== Trypanosoma cruzi Glucosidase 2 subunit beta (TCDM_01282) ==

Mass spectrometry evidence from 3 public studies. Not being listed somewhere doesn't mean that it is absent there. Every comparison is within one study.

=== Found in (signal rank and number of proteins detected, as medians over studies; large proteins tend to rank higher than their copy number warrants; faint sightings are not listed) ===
cultured cells: rank 1200 of 3300 (3 studies, 790 to 1700)
cultured cells (Trypanosoma cruzi with Rattus norvegicus): rank 1400 of 3100 (1 study)

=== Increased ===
Trypanosoma cruzi Sylvio X10 amastigotes purified from infected H9-C2 cardiomyocyte cultures vs Trypanosoma cruzi Sylvio X10 epimastigotes from axenic culture | amastigotes vs epimastigotes | 2.3× (n=4)
Trypanosoma cruzi Sylvio X10 cell culture-derived trypomastigotes from infected H9-C2 cardiomyocyte cultures vs Trypanosoma cruzi Sylvio X10 epimastigotes from axenic culture | cell-derived trypomastigotes vs epimastigotes | 2.2× (n=4)

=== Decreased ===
Trypanosoma cruzi Sylvio X10 metacyclic trypomastigotes purified from culture vs Trypanosoma cruzi Sylvio X10 epimastigotes from axenic culture | metacyclic trypomastigotes vs epimastigotes | 1.6× (n=4)